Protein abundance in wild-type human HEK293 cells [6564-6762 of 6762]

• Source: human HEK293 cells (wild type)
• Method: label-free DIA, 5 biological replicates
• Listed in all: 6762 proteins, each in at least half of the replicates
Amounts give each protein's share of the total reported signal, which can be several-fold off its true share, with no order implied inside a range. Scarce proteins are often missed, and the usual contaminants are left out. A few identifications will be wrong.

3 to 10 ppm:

| gene name | description |
| --- | --- |
| ABL1 | Tyrosine-protein kinase ABL1 |
| ACOX3 | Peroxisomal acyl-coenzyme A oxidase 3 |
| ADCY9 | Adenylate cyclase type 9 |
| AHNAK2 | Protein AHNAK2 |
| AIG1 | Androgen-induced gene 1 protein |
| ALDH1L2 | Mitochondrial 10-formyltetrahydrofolate dehydrogenase |
| APBB2 | Amyloid beta precursor protein binding family B member 2 |
| ARHGAP12 | Rho GTPase-activating protein 12 |
| ARMC5 | Armadillo repeat-containing protein 5 |
| ARMCX2 | Armadillo repeat-containing X-linked protein 2 |
| ATP23 | Mitochondrial inner membrane protease ATP23 homolog |
| BACH1 | Transcription regulator protein BACH1 |
| CENATAC | Centrosomal AT-AC splicing factor |
| CFAP97 | Cilia- and flagella-associated protein 97 |
| CHD6 | Chromodomain-helicase-DNA-binding protein 6 |
| COL18A1 | Collagen alpha-1(XVIII) chain |
| COP1 | E3 ubiquitin-protein ligase COP1 |
| CROCC | Rootletin |
| DCLRE1B | 5' exonuclease Apollo |
| DENND5B | DENN domain-containing protein 5B |
| DGKZ | Diacylglycerol kinase zeta |
| DOCK5 | Dedicator of cytokinesis protein 5 |
| DOCK6 | Dedicator of cytokinesis protein 6 |
| DTX3L | E3 ubiquitin-protein ligase DTX3L |
| ESRRA | Steroid hormone receptor ERR1 |
| FBXL4 | F-box/LRR-repeat protein 4 |
| FHIP1B | FHF complex subunit HOOK-interacting protein 1B |
| FOXD2 | Forkhead box protein D2 |
| FOXO1 | Forkhead box protein O1 |
| FUT8 | Alpha-(1,6)-fucosyltransferase |
| FZD3 | Frizzled-3 |
| GAS1 | Growth arrest-specific protein 1 |
| GGNBP2 | Gametogenetin-binding protein 2 |
| GPANK1 | G patch domain and ankyrin repeat-containing protein 1 |
| GPATCH2 | G patch domain-containing protein 2 |
| GRID1 | Glutamate receptor ionotropic, delta-1 |
| HEATR5A | HEAT repeat-containing protein 5A |
| HPS3 | BLOC-2 complex member HPS3 |
| IFRD1 | Interferon-related developmental regulator 1 |
| KANSL1 | KAT8 regulatory NSL complex subunit 1 |
| KHNYN | Protein KHNYN |
| LRIG1 | Leucine-rich repeats and immunoglobulin-like domains protein 1 |
| LRSAM1 | E3 ubiquitin-protein ligase LRSAM1 |
| MDFIC | MyoD family inhibitor domain-containing protein |
| MED7 | Mediator of RNA polymerase II transcription subunit 7 |
| MKNK1 | MAP kinase-interacting serine/threonine-protein kinase 1 |
| MON1A | Vacuolar fusion protein MON1 homolog A |
| MRC2 | C-type mannose receptor 2 |
| MTERF2 | Transcription termination factor 2, mitochondrial |
| MUS81 | Structure-specific endonuclease subunit MUS81 |
| NBEAL2 | Neurobeachin-like protein 2 |
| NEBL | Nebulette |
| NEK3 | Serine/threonine-protein kinase Nek3 |
| NEK6 | Serine/threonine-protein kinase Nek6 |
| PARP14 | Protein mono-ADP-ribosyltransferase PARP14 |
| PIK3CA | Phosphatidylinositol 4,5-bisphosphate 3-kinase catalytic subunit alpha isoform |
| PKP1 | Plakophilin-1 |
| POLL | DNA polymerase lambda |
| PTPN18 | Tyrosine-protein phosphatase non-receptor type 18 |
| PTRH1 | Peptidyl-tRNA hydrolase |
| R3HDM1 | R3H domain-containing protein 1 |
| RFX7 | DNA-binding protein RFX7 |
| RFXAP | Regulatory factor X-associated protein |
| RIPK2 | Receptor-interacting serine/threonine-protein kinase 2 |
| SCAI | Protein SCAI |
| SCAPER | S phase cyclin A-associated protein in the endoplasmic reticulum |
| SELENOK | Selenoprotein K |
| SELENOM | Selenoprotein M |
| SETD5 | Histone-lysine N-methyltransferase SETD5 |
| SHISA2 | Protein shisa-2 homolog |
| SHROOM1 | Protein Shroom1 |
| SHROOM3 | Protein Shroom3 |
| SNX8 | Sorting nexin-8 |
| SPAG1 | Sperm-associated antigen 1 |
| SPICE1 | Spindle and centriole-associated protein 1 |
| STIL | SCL-interrupting locus protein |
| SYN2 | Synapsin-2 |
| TBC1D12 | TBC1 domain family member 12 |
| TCP11L1 | T-complex protein 11-like protein 1 |
| TFPT | TCF3 fusion partner |
| TGFB1 | Transforming growth factor beta-1 proprotein |
| TGFBR1 | TGF-beta receptor type-1 |
| TMCO4 | Transmembrane and coiled-coil domain-containing protein 4 |
| TMEM186 | Transmembrane protein 186 |
| TNRC6C | Trinucleotide repeat-containing gene 6C protein |
| TRIM38 | E3 ubiquitin-protein ligase TRIM38 |
| TRIM47 | E3 ubiquitin-protein ligase TRIM47 |
| TUBGCP5 | Gamma-tubulin complex component 5 |
| WDFY3 | WD repeat and FYVE domain-containing protein 3 |
| WHR1 | Winged helix repair factor 1 |
| WIPF3 | WAS/WASL-interacting protein family member 3 |
| ZCCHC7 | Zinc finger CCHC domain-containing protein 7 |
| ZER1 | Protein zer-1 homolog |
| ZFAND5 | AN1-type zinc finger protein 5 |
| ZNF184 | Zinc finger protein 184 |
| ZNF362 | Zinc finger protein 362 |
| ZNF581 | Zinc finger protein 581 |
| ZNF654 | Zinc finger protein 654 |
| ZNF696 | Zinc finger protein 696 |
| ZNF740 | Zinc finger protein 740 |
| ZNFX1 | NFX1-type zinc finger-containing protein 1 |
| ZNHIT1 | Zinc finger HIT domain-containing protein 1 |

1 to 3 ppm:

| gene name | description |
| --- | --- |
| AMER1 | APC membrane recruitment protein 1 |
| AP4E1 | AP-4 complex subunit epsilon-1 |
| ARHGAP32 | Rho GTPase-activating protein 32 |
| ARHGEF40 | Rho guanine nucleotide exchange factor 40 |
| ATXN7L3 | Ataxin-7-like protein 3 |
| B4GALT7 | Beta-1,4-galactosyltransferase 7 |
| BMP7 | Bone morphogenetic protein 7 |
| CCDC174 | Coiled-coil domain-containing protein 174 |
| CCHCR1 | Coiled-coil alpha-helical rod protein 1 |
| CCNL2 | Cyclin-L2 |
| CCNT2 | Cyclin-T2 |
| CDKN1B | Cyclin-dependent kinase inhibitor 1B |
| CDX2 | Homeobox protein CDX-2 |
| CEP162 | Centrosomal protein of 162 kDa |
| CKAP2L | Cytoskeleton-associated protein 2-like |
| CORO2A | Coronin-2A |
| CRAMP1 | Protein cramped-like |
| CSPG4 | Chondroitin sulfate proteoglycan 4 |
| DPH6 | Diphthine--ammonia ligase |
| EPC2 | Enhancer of polycomb homolog 2 |
| EVI5 | Ecotropic viral integration site 5 protein homolog |
| FBLN1 | Fibulin-1 |
| FRAS1 | Extracellular matrix organizing protein FRAS1 |
| FRS2 | Fibroblast growth factor receptor substrate 2 |
| GAB1 | GRB2-associated-binding protein 1 |
| GNB5 | Guanine nucleotide-binding protein subunit beta-5 |
| HMGN3 | High mobility group nucleosome-binding domain-containing protein 3 |
| HSF2 | Heat shock factor protein 2 |
| INPP4B | Inositol polyphosphate 4-phosphatase type II |
| KANK1 | KN motif and ankyrin repeat domain-containing protein 1 |
| LRIG2 | Leucine-rich repeats and immunoglobulin-like domains protein 2 |
| LRRC8D | Volume-regulated anion channel subunit LRRC8D |
| LTBP4 | Latent-transforming growth factor beta-binding protein 4 |
| MAP3K1 | Mitogen-activated protein kinase kinase kinase 1 |
| MEGF9 | Multiple epidermal growth factor-like domains protein 9 |
| MELTF | Melanotransferrin |
| METTL26 | Methyltransferase-like 26 |
| MFSD6 | Major facilitator superfamily domain-containing protein 6 |
| MIGA1 | Mitoguardin 1 |
| MMAA | Methylmalonic aciduria type A protein, mitochondrial |
| MMADHC | Cobalamin trafficking protein CblD |
| MPHOSPH9 | M-phase phosphoprotein 9 |
| NCKAP5L | Nck-associated protein 5-like |
| NOL3 | Nucleolar protein 3 |
| P2RX4 | P2X purinoceptor 4 |
| PACS2 | Phosphofurin acidic cluster sorting protein 2 |
| PHLDA3 | Pleckstrin homology-like domain family A member 3 |
| PLEKHA8 | Pleckstrin homology domain-containing family A member 8 |
| POT1 | Protection of telomeres protein 1 |
| R3HCC1L | Coiled-coil domain-containing protein R3HCC1L |
| RCHY1 | RING finger and CHY zinc finger domain-containing protein 1 |
| RNF149 | E3 ubiquitin-protein ligase RNF149 |
| RWDD3 | RWD domain-containing protein 3 |
| RXRA | Retinoic acid receptor RXR-alpha |
| SDCCAG8 | Serologically defined colon cancer antigen 8 |
| SEC14L1 | SEC14-like protein 1 |
| SELENOS | Selenoprotein S |
| SFN | 14-3-3 protein sigma |
| SH3RF3 | E3 ubiquitin-protein ligase SH3RF3 |
| SIAE | Sialate O-acetylesterase |
| SLC25A26 | Mitochondrial S-adenosylmethionine carrier protein |
| SLC7A11 | Cystine/glutamate transporter |
| SMTN | Smoothelin |
| SMURF2 | E3 ubiquitin-protein ligase SMURF2 |
| SNX25 | Sorting nexin-25 |
| SPATA20 | Spermatogenesis-associated protein 20 |
| SPTB | Spectrin beta chain, erythrocytic |
| SRF | Serum response factor |
| SS18L2 | SS18-like protein 2 |
| SYDE1 | Rho GTPase-activating protein SYDE1 |
| SZT2 | KICSTOR complex protein SZT2 |
| TECPR2 | Tectonin beta-propeller repeat-containing protein 2 |
| TERF1 | Telomeric repeat-binding factor 1 |
| TMEM131L | Transmembrane protein 131-like |
| TMPPE | Transmembrane protein with metallophosphoesterase domain |
| TPPP | Tubulin polymerization-promoting protein |
| TRAF3IP1 | TRAF3-interacting protein 1 |
| TRIM37 | E3 ubiquitin-protein ligase TRIM37 |
| UBE3B | Ubiquitin-protein ligase E3B |
| ULBP3 | UL16-binding protein 3 |
| USP54 | Ubiquitin carboxyl-terminal hydrolase 54 |
| WDR35 | WD repeat-containing protein 35 |
| ZFHX3 | Zinc finger homeobox protein 3 |
| ZMAT3 | Zinc finger matrin-type protein 3 |
| ZMYM1 | Zinc finger MYM-type protein 1 |
| ZNF12 | Zinc finger protein 12 |
| ZNF3 | Zinc finger protein 3 |
| ZNF555 | Zinc finger protein 555 |
| ZNF829 | Zinc finger protein 829 |

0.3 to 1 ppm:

| gene | protein name |
| --- | --- |
| DEPDC1 | DEP domain-containing protein 1A |
| KIF18A | Kinesin-like protein KIF18A |
| PHLDB3 | Pleckstrin homology-like domain family B member 3 |
| POLQ | DNA polymerase theta |
| RBL2 | Retinoblastoma-like protein 2 |
| RC3H1 | Roquin-1 |
| REV3L | DNA polymerase zeta catalytic subunit |
| WASHC2C | WASH complex subunit 2C |